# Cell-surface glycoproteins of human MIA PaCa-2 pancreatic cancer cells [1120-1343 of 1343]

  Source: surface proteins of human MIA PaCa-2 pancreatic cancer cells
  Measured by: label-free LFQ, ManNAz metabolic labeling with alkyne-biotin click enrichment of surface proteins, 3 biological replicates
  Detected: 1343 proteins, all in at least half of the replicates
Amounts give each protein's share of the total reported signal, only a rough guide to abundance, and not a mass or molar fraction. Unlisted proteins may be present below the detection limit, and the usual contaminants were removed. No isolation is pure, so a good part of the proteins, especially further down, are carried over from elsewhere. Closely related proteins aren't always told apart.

| Gene | Protein id | Description | Abundance (ppm) | Seen in |
| --- | --- | --- | --- | --- |
| TBC1D2 | Q9BYX2 | TBC1 domain family member 2A | 9.1 | 3/3 |
| ARHGAP29 | Q52LW3 | Rho GTPase-activating protein 29 | 9.1 | 3/3 |
| PEAR1 | Q5VY43 | Platelet endothelial aggregation receptor 1 | 9.1 | 3/3 |
| RPL19 | P84098 | Large ribosomal subunit protein eL19 | 9 | 3/3 |
| DIAPH3 | Q9NSV4 | Protein diaphanous homolog 3 | 9 | 3/3 |
| XPO4 | Q9C0E2 | Exportin-4 | 9 | 3/3 |
| PHLDA2 | Q53GA4 | Pleckstrin homology-like domain family A member 2 | 8.9 | 3/3 |
| CDON | Q4KMG0 | Cell adhesion molecule-related/down-regulated by oncogenes | 8.8 | 3/3 |
| ANKFY1 | Q9P2R3 | Rabankyrin-5 | 8.8 | 3/3 |
| CCNB2 | O95067 | G2/mitotic-specific cyclin-B2 | 8.8 | 3/3 |
| PPP6R3 | Q5H9R7 | Serine/threonine-protein phosphatase 6 regulatory subunit 3 | 8.8 | 3/3 |
| ARL8A | Q96BM9 | ADP-ribosylation factor-like protein 8A | 8.8 | 3/3 |
| ZC3HAV1 | Q7Z2W4 | Zinc finger CCCH-type antiviral protein 1 | 8.8 | 3/3 |
| FSCN1 | Q16658 | Fascin | 8.8 | 3/3 |
| PPP1CC/PPP1CB/PPP1CA | P36873 | Serine/threonine-protein phosphatase PP1-gamma catalytic subunit | 8.7 | 3/3 |
| INF2 | Q27J81 | Inverted formin-2 | 8.7 | 3/3 |
| PRTG | Q2VWP7 | Protogenin | 8.7 | 3/3 |
| PYCR3 | Q53H96 | Pyrroline-5-carboxylate reductase 3 | 8.7 | 2/3 |
| ATXN10 | Q9UBB4 | Ataxin-10 | 8.7 | 3/3 |
| PDK3 | Q15120 | [Pyruvate dehydrogenase (acetyl-transferring)] kinase isozyme 3, mitochondrial | 8.7 | 3/3 |
| USP30 | Q70CQ3 | Ubiquitin carboxyl-terminal hydrolase 30 | 8.6 | 3/3 |
| GEMIN4 | P57678 | Gem-associated protein 4 | 8.6 | 3/3 |
| ACTN1/ACTN4 | P12814 | Alpha-actinin-1 | 8.6 | 3/3 |
| STK38 | Q15208 | Serine/threonine-protein kinase 38 | 8.5 | 3/3 |
| VAPA | Q9P0L0 | Vesicle-associated membrane protein-associated protein A | 8.5 | 3/3 |
| CLCN2 | P51788 | Chloride channel protein 2 | 8.5 | 3/3 |
| ERBB3 | P21860 | Receptor tyrosine-protein kinase erbB-3 | 8.4 | 3/3 |
| NLRX1 | Q86UT6 | NLR family member X1 | 8.4 | 3/3 |
| TBC1D24 | Q9ULP9 | TBC1 domain family member 24 | 8.4 | 3/3 |
| PLAA | Q9Y263 | Phospholipase A-2-activating protein | 8.4 | 3/3 |
| VAMP3/VAMP2 | Q15836 | Vesicle-associated membrane protein 3 | 8.4 | 2/3 |
| SLC25A33/SLC25A36 | Q9BSK2 | Solute carrier family 25 member 33 | 8.4 | 3/3 |
| GDI2/GDI1 | P50395 | Rab GDP dissociation inhibitor beta | 8.4 | 3/3 |
| SNX6 | Q9UNH7 | Sorting nexin-6 | 8.3 | 3/3 |
| STK39 | Q9UEW8 | STE20/SPS1-related proline-alanine-rich protein kinase | 8.3 | 3/3 |
| LMNA | P02545 | Prelamin-A/C | 8.3 | 3/3 |
| PRDX3 | P30048 | Thioredoxin-dependent peroxide reductase, mitochondrial | 8.3 | 3/3 |
| NARS1 | O43776 | Asparagine--tRNA ligase, cytoplasmic | 8.2 | 3/3 |
| FASTKD3 | Q14CZ7 | FAST kinase domain-containing protein 3, mitochondrial | 8.2 | 3/3 |
| NEDD4L | Q96PU5 | E3 ubiquitin-protein ligase NEDD4-like | 8.1 | 3/3 |
| RPL36 | Q9Y3U8 | Large ribosomal subunit protein eL36 | 8.1 | 3/3 |
| HK2 | P52789 | Hexokinase-2 | 8.1 | 3/3 |
| RIMOC1 | A6NDU8 | RAB7A-interacting MON1-CCZ1 complex subunit 1 | 8 | 3/3 |
| ECD | O95905 | Protein ecdysoneless homolog | 8 | 3/3 |
| TARS2 | Q9BW92 | Threonine--tRNA ligase, mitochondrial | 8 | 3/3 |
| TANGO6 | Q9C0B7 | Transport and Golgi organization protein 6 homolog | 8 | 3/3 |
| YIF1A | O95070 | Protein YIF1A | 7.9 | 3/3 |
| CLIC1 | O00299 | Chloride intracellular channel protein 1 | 7.9 | 3/3 |
| ABCB7 | O75027 | Iron-sulfur clusters transporter ABCB7, mitochondrial | 7.9 | 3/3 |
| THADA | Q6YHU6 | tRNA (32-2'-O)-methyltransferase regulator THADA | 7.9 | 3/3 |
| TCEA1 | P23193 | Transcription elongation factor A protein 1 | 7.8 | 3/3 |
| DOCK7 | Q96N67 | Dedicator of cytokinesis protein 7 | 7.8 | 3/3 |
| EIF4ENIF1 | Q9NRA8 | Eukaryotic translation initiation factor 4E transporter | 7.8 | 3/3 |
| ATM | Q13315 | Serine-protein kinase ATM | 7.8 | 3/3 |
| RHOT2 | Q8IXI1 | Mitochondrial Rho GTPase 2 | 7.8 | 2/3 |
| ACP2 | P11117 | Lysosomal acid phosphatase | 7.7 | 3/3 |
| ACAD8 | Q9UKU7 | Isobutyryl-CoA dehydrogenase, mitochondrial | 7.7 | 3/3 |
| MYL6 | P60660 | Myosin light polypeptide 6 | 7.7 | 3/3 |
| PDCD6IP | Q8WUM4 | Programmed cell death 6-interacting protein | 7.7 | 3/3 |
| PEX16 | Q9Y5Y5 | Peroxisomal membrane protein PEX16 | 7.6 | 3/3 |
| ATP11A | P98196 | Phospholipid-transporting ATPase IH | 7.6 | 3/3 |
| ERMP1 | Q7Z2K6 | Endoplasmic reticulum metallopeptidase 1 | 7.6 | 3/3 |
| SPPL2A | Q8TCT8 | Signal peptide peptidase-like 2A | 7.5 | 3/3 |
| RNF130 | Q86XS8 | E3 ubiquitin-protein ligase RNF130 | 7.5 | 3/3 |
| SPRY2 | O43597 | Protein sprouty homolog 2 | 7.4 | 3/3 |
| SLC12A9 | Q9BXP2 | Solute carrier family 12 member 9 | 7.4 | 3/3 |
| ANKHD1/ANKRD17 | Q8IWZ3 | Ankyrin repeat and KH domain-containing protein 1 | 7.4 | 3/3 |
| NDRG3 | Q9UGV2 | Protein NDRG3 | 7.3 | 3/3 |
| LRP5 | O75197 | Low-density lipoprotein receptor-related protein 5 | 7.3 | 3/3 |
| ILK | Q13418 | Scaffold protein ILK | 7.3 | 3/3 |
| TCEAL4 | Q96EI5 | Transcription elongation factor A protein-like 4 | 7.3 | 3/3 |
| AIFM1 | O95831 | Apoptosis-inducing factor 1, mitochondrial | 7.3 | 3/3 |
| COMT | P21964 | Catechol O-methyltransferase | 7.2 | 3/3 |
| ATAD3C/ATAD3A/ATAD3B | Q5T2N8 | ATPase family AAA domain-containing protein 3C | 7.2 | 3/3 |
| SGPP1 | Q9BX95 | Sphingosine-1-phosphate phosphatase 1 | 7.2 | 3/3 |
| DDOST | P39656 | Dolichyl-diphosphooligosaccharide--protein glycosyltransferase 48 kDa subunit | 7.1 | 3/3 |
| SLC35A1 | P78382 | CMP-sialic acid transporter | 7 | 3/3 |
| RDH14 | Q9HBH5 | Retinol dehydrogenase 14 | 6.9 | 3/3 |
| ACVR2A | P27037 | Activin receptor type-2A | 6.9 | 3/3 |
| TUBG2/TUBG1 | Q9NRH3 | Tubulin gamma-2 chain | 6.9 | 3/3 |
| PIK3R4 | Q99570 | Phosphoinositide 3-kinase regulatory subunit 4 | 6.9 | 3/3 |
| CKAP5 | Q14008 | Cytoskeleton-associated protein 5 | 6.9 | 3/3 |
| TMTC3/TMTC4 | Q6ZXV5 | Protein O-mannosyl-transferase TMTC3 | 6.8 | 3/3 |
| RPS6KA4 | O75676 | Ribosomal protein S6 kinase alpha-4 | 6.8 | 3/3 |
| AURKA | O14965 | Aurora kinase A | 6.7 | 3/3 |
| GPR89B/GPR89A | P0CG08 | Golgi pH regulator B | 6.7 | 3/3 |
| MRPL17 | Q9NRX2 | Large ribosomal subunit protein bL17m | 6.7 | 3/3 |
| EXOC6B | Q9Y2D4 | Exocyst complex component 6B | 6.7 | 3/3 |
| ILKAP | Q9H0C8 | Integrin-linked kinase-associated serine/threonine phosphatase 2C | 6.7 | 3/3 |
| MAP4K4/MINK1 | O95819 | Mitogen-activated protein kinase kinase kinase kinase 4 | 6.6 | 3/3 |
| NUP153 | P49790 | Nuclear pore complex protein Nup153 | 6.6 | 3/3 |
| PPP2CA/PPP2CB | P67775 | Serine/threonine-protein phosphatase 2A catalytic subunit alpha isoform | 6.6 | 3/3 |
| TRPM4 | Q8TD43 | Transient receptor potential cation channel subfamily M member 4 | 6.5 | 3/3 |
| TNRC6B | Q9UPQ9 | Trinucleotide repeat-containing gene 6B protein | 6.5 | 3/3 |
| ABCB8 | Q9NUT2 | Mitochondrial potassium channel ATP-binding subunit | 6.5 | 3/3 |
| SERPINB8 | P50452 | Serpin B8 | 6.5 | 3/3 |
| CHST14 | Q8NCH0 | Carbohydrate sulfotransferase 14 | 6.4 | 3/3 |
| CDK5RAP1 | Q96SZ6 | Mitochondrial tRNA methylthiotransferase CDK5RAP1 | 6.4 | 3/3 |
| GOLPH3 | Q9H4A6 | Golgi phosphoprotein 3 | 6.4 | 3/3 |
| PPOX | P50336 | Protoporphyrinogen oxidase | 6.4 | 3/3 |
| LYPLA2 | O95372 | Acyl-protein thioesterase 2 | 6.4 | 2/3 |
| IQCA1 | Q86XH1 | Dynein regulatory complex protein 11 | 6.4 | 3/3 |
| LAP3 | P28838 | Cytosol aminopeptidase | 6.3 | 3/3 |
| FRRS1 | Q6ZNA5 | Ferric-chelate reductase 1 | 6.2 | 3/3 |
| EIF5 | P55010 | Eukaryotic translation initiation factor 5 | 6.2 | 3/3 |
| TMEM41A | Q96HV5 | Transmembrane protein 41A | 6.2 | 3/3 |
| SHC1/SHC2 | P29353 | SHC-transforming protein 1 | 6.2 | 3/3 |
| FRYL | O94915 | Protein furry homolog-like | 6.1 | 3/3 |
| FBXL18 | Q96ME1 | F-box/LRR-repeat protein 18 | 6 | 3/3 |
| SNTB2 | Q13425 | Beta-2-syntrophin | 6 | 3/3 |
| PLD2 | O14939 | Phospholipase D2 | 5.9 | 3/3 |
| TTI2 | Q6NXR4 | TELO2-interacting protein 2 | 5.9 | 2/3 |
| ALDH7A1 | A0A0J9YWF7 | Alpha-aminoadipic semialdehyde dehydrogenase | 5.9 | 3/3 |
| TOR4A | Q9NXH8 | Torsin-4A | 5.9 | 3/3 |
| HNRNPK | P61978 | Heterogeneous nuclear ribonucleoprotein K | 5.8 | 3/3 |
| NOB1 | Q9ULX3 | RNA-binding protein NOB1 | 5.8 | 3/3 |
| PI4KA | P42356 | Phosphatidylinositol 4-kinase alpha | 5.8 | 3/3 |
| OSBPL8/OSBPL5 | Q9BZF1 | Oxysterol-binding protein-related protein 8 | 5.8 | 3/3 |
| MPV17L2 | Q567V2 | Mpv17-like protein 2 | 5.7 | 3/3 |
| TNS3 | Q68CZ2 | Tensin-3 | 5.7 | 3/3 |
| GALNT1/GALNT13 | Q10472 | Polypeptide N-acetylgalactosaminyltransferase 1 | 5.7 | 3/3 |
| IPO11 | Q9UI26 | Importin-11 | 5.7 | 2/3 |
| FBXL12 | Q9NXK8 | F-box/LRR-repeat protein 12 | 5.7 | 3/3 |
| KREMEN1 | Q96MU8 | Kremen protein 1 | 5.6 | 3/3 |
| SYNGR2 | O43760 | Synaptogyrin-2 | 5.6 | 3/3 |
| SYNCRIP | O60506 | Heterogeneous nuclear ribonucleoprotein Q | 5.6 | 3/3 |
| VASP | P50552 | Vasodilator-stimulated phosphoprotein | 5.6 | 3/3 |
| BACE2 | Q9Y5Z0 | Beta-secretase 2 | 5.6 | 3/3 |
| RTN4R | Q9BZR6 | Reticulon-4 receptor | 5.6 | 3/3 |
| DEGS1 | O15121 | Sphingolipid delta(4)-desaturase DES1 | 5.5 | 3/3 |
| PICALM | Q13492 | Phosphatidylinositol-binding clathrin assembly protein | 5.5 | 2/3 |
| SLC33A1 | O00400 | Acetyl-coenzyme A transporter 1 | 5.5 | 3/3 |
| RAB2A | P61019 | Ras-related protein Rab-2A | 5.5 | 3/3 |
| SLC44A1 | Q8WWI5 | Choline transporter-like protein 1 | 5.4 | 3/3 |
| HEATR3 | Q7Z4Q2 | HEAT repeat-containing protein 3 | 5.4 | 3/3 |
| EIF3M | Q7L2H7 | Eukaryotic translation initiation factor 3 subunit M | 5.4 | 3/3 |
| FBLN1 | P23142 | Fibulin-1 | 5.3 | 3/3 |
| PSMC1 | P62191 | 26S proteasome regulatory subunit 4 | 5.3 | 3/3 |
| ATP5F1B | P06576 | ATP synthase F(1) complex subunit beta, mitochondrial | 5.3 | 2/3 |
| ITPRIP | Q8IWB1 | Inositol 1,4,5-trisphosphate receptor-interacting protein | 5.3 | 3/3 |
| RFC2 | P35250 | Replication factor C subunit 2 | 5.2 | 3/3 |
| HLTF | Q14527 | Helicase-like transcription factor | 5.2 | 3/3 |
| GBA1 | P04062 | Lysosomal acid glucosylceramidase | 5.1 | 3/3 |
| NEU3 | Q9UQ49 | Sialidase-3 | 5.1 | 3/3 |
| ENPP1 | P22413 | Ectonucleotide pyrophosphatase/phosphodiesterase family member 1 | 5.1 | 3/3 |
| GCDH | Q92947 | Glutaryl-CoA dehydrogenase, mitochondrial | 5.1 | 3/3 |
| MTHFD1L | Q6UB35 | Monofunctional C1-tetrahydrofolate synthase, mitochondrial | 5 | 3/3 |
| PFKP | Q01813 | ATP-dependent 6-phosphofructokinase, platelet type | 5 | 3/3 |
| CTSC | P53634 | Dipeptidyl peptidase 1 | 4.9 | 3/3 |
| TOR1B | O14657 | Torsin-1B | 4.9 | 3/3 |
| SUCLG2 | Q96I99 | Succinate--CoA ligase [GDP-forming] subunit beta, mitochondrial | 4.9 | 3/3 |
| CYRIB | Q9NUQ9 | CYFIP-related Rac1 interactor B | 4.9 | 3/3 |
| SEC16A | O15027 | Protein transport protein Sec16A | 4.8 | 3/3 |
| LPCAT4 | Q643R3 | Lysophospholipid acyltransferase LPCAT4 | 4.8 | 3/3 |
| KNTC1 | P50748 | Kinetochore-associated protein 1 | 4.8 | 3/3 |
| MSH2 | P43246 | DNA mismatch repair protein Msh2 | 4.8 | 2/3 |
| ANKLE2 | Q86XL3 | Ankyrin repeat and LEM domain-containing protein 2 | 4.8 | 3/3 |
| HEATR1 | Q9H583 | HEAT repeat-containing protein 1 | 4.7 | 3/3 |
| DARS1 | P14868 | Aspartate--tRNA ligase, cytoplasmic | 4.7 | 3/3 |
| ITPR2 | Q14571 | Inositol 1,4,5-trisphosphate-gated calcium channel ITPR2 | 4.7 | 3/3 |
| NSUN6 | Q8TEA1 | tRNA (cytosine(72)-C(5))-methyltransferase NSUN6 | 4.7 | 3/3 |
| SH3BP4 | Q9P0V3 | SH3 domain-binding protein 4 | 4.7 | 3/3 |
| GNE | Q9Y223 | Bifunctional UDP-N-acetylglucosamine 2-epimerase/N-acetylmannosamine kinase | 4.6 | 3/3 |
| MYPN | Q86TC9 | Myopalladin | 4.6 | 3/3 |
| RICTOR | Q6R327 | Rapamycin-insensitive companion of mTOR | 4.5 | 3/3 |
| MAGED1/MAGED4 | Q9Y5V3 | Melanoma-associated antigen D1 | 4.5 | 3/3 |
| RPTOR | Q8N122 | Regulatory-associated protein of mTOR | 4.5 | 3/3 |
| ABCD1 | P33897 | ATP-binding cassette sub-family D member 1 | 4.5 | 3/3 |
| PDIA6 | Q15084 | Protein disulfide-isomerase A6 | 4.5 | 3/3 |
| RBM39 | Q14498 | RNA-binding protein 39 | 4.3 | 3/3 |
| PLK2/PLK3 | Q9NYY3 | Serine/threonine-protein kinase PLK2 | 4.3 | 3/3 |
| UBE4A | Q14139 | Ubiquitin conjugation factor E4 A | 4.3 | 3/3 |
| TMEM214 | Q6NUQ4 | Transmembrane protein 214 | 4.3 | 3/3 |
| RET | P07949 | Proto-oncogene tyrosine-protein kinase receptor Ret | 4.2 | 2/3 |
| ARMC10 | Q8N2F6 | Armadillo repeat-containing protein 10 | 4.2 | 3/3 |
| TUBGCP4 | Q9UGJ1 | Gamma-tubulin complex component 4 | 4.2 | 3/3 |
| RUSF1 | Q96GQ5 | RUS family member 1 | 4.2 | 2/3 |
| ITCH | Q96J02 | E3 ubiquitin-protein ligase Itchy homolog | 4.1 | 3/3 |
| IMMT | Q16891 | MICOS complex subunit MIC60 | 4.1 | 3/3 |
| CDC73 | Q6P1J9 | Parafibromin | 4.1 | 3/3 |
| HELLS | Q9NRZ9 | Lymphoid-specific helicase | 4.1 | 3/3 |
| PFN1 | P07737 | Profilin-1 | 4 | 2/3 |
| EPB41L2 | O43491 | Band 4.1-like protein 2 | 3.8 | 3/3 |
| GLA | P06280 | Alpha-galactosidase A | 3.8 | 3/3 |
| TMEM68 | Q96MH6 | DGAT1/2-independent enzyme synthesizing storage lipids | 3.8 | 3/3 |
| IL17RC | Q8NAC3 | Interleukin-17 receptor C | 3.8 | 3/3 |
| LARP4B | Q92615 | La-related protein 4B | 3.7 | 3/3 |
| POLR2B | P30876 | DNA-directed RNA polymerase II subunit RPB2 | 3.7 | 3/3 |
| FAM98B | Q52LJ0 | Protein FAM98B | 3.6 | 3/3 |
| HNRNPF | P52597 | Heterogeneous nuclear ribonucleoprotein F | 3.6 | 2/3 |
| ATP13A1 | Q9HD20 | Endoplasmic reticulum transmembrane helix translocase | 3.6 | 3/3 |
| GEMIN5 | Q8TEQ6 | Gem-associated protein 5 | 3.6 | 3/3 |
| IQGAP1 | P46940 | Ras GTPase-activating-like protein IQGAP1 | 3.5 | 3/3 |
| PSMD3 | O43242 | 26S proteasome non-ATPase regulatory subunit 3 | 3.5 | 3/3 |
| ACAA1 | P09110 | 3-ketoacyl-CoA thiolase, peroxisomal | 3.5 | 2/3 |
| NR2F2/NR2F1 | P24468 | COUP transcription factor 2 | 3.5 | 3/3 |
| EMC4 | Q5J8M3 | ER membrane protein complex subunit 4 | 3.5 | 3/3 |
| FAM50B/FAM50A | Q9Y247 | Protein FAM50B | 3.4 | 3/3 |
| ASPHD1 | Q5U4P2 | Aspartate beta-hydroxylase domain-containing protein 1 | 3.3 | 3/3 |
| EIF4G1 | Q04637 | Eukaryotic translation initiation factor 4 gamma 1 | 3.3 | 3/3 |
| APOE | P02649 | Apolipoprotein E | 3.2 | 3/3 |
| FIGNL1 | Q6PIW4 | Fidgetin-like protein 1 | 3.2 | 3/3 |
| TGFB1I1 | O43294 | Transforming growth factor beta-1-induced transcript 1 protein | 3.2 | 2/3 |
| EIF2B4 | Q9UI10 | Translation initiation factor eIF2B subunit delta | 3.1 | 3/3 |
| PHLDA1 | Q8WV24 | Pleckstrin homology-like domain family A member 1 | 3 | 3/3 |
| ACOT1/ACOT6/ACOT2 | Q86TX2 | Acyl-coenzyme A thioesterase 1 | 3 | 2/3 |
| EXOC7 | Q9UPT5 | Exocyst complex component 7 | 3 | 3/3 |
| ADGRA3 | Q8IWK6 | Adhesion G protein-coupled receptor A3 | 3 | 2/3 |
| CDIPT | O14735 | CDP-diacylglycerol--inositol 3-phosphatidyltransferase | 2.8 | 3/3 |
| SLC25A28 | Q96A46 | Mitoferrin-2 | 2.7 | 3/3 |
| NDST1 | P52848 | Bifunctional heparan sulfate N-deacetylase/N-sulfotransferase 1 | 2.7 | 3/3 |
| RALA/RALB | P11233 | Ras-related protein Ral-A | 2.7 | 2/3 |
| SARS1 | P49591 | Serine--tRNA ligase, cytoplasmic | 2.3 | 2/3 |
| ULK1 | O75385 | Serine/threonine-protein kinase ULK1 | 2.2 | 3/3 |
| SPNS1 | Q9H2V7 | Protein spinster homolog 1 | 2.2 | 3/3 |
| SPTLC2 | O15270 | Serine palmitoyltransferase 2 | 2 | 3/3 |
| DOLK | Q9UPQ8 | Dolichol kinase | 1.8 | 3/3 |
| ESYT1 | Q9BSJ8 | Extended synaptotagmin-1 | 1.7 | 2/3 |
| LGR4 | Q9BXB1 | Leucine-rich repeat-containing G-protein coupled receptor 4 | 1.5 | 2/3 |
| RAPH1 | Q70E73 | Ras-associated and pleckstrin homology domains-containing protein 1 | 1.5 | 2/3 |
| RPS17 | P08708 | Small ribosomal subunit protein eS17 | 1.4 | 2/3 |
| EIF4A3 | P38919 | Eukaryotic initiation factor 4A-III | 1.3 | 2/3 |
| BTN3A1/BTN3A2/BTN3A3 | O00481 | Butyrophilin subfamily 3 member A1 | 1.2 | 2/3 |
| FXR1/FMR1 | P51114 | RNA-binding protein FXR1 | 1 | 3/3 |